**Homo sapiens A0A1V0E3X9 – Antigen peptide transporter 1**

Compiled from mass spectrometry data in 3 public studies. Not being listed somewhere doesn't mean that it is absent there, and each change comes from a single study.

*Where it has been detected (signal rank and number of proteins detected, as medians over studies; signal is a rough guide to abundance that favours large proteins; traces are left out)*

* blood platelets | #1500 of 4100 (1 study)
* AML cells | #2700 of 5700 (1 study)
* T24 cells | #3900 of 5700 (1 study)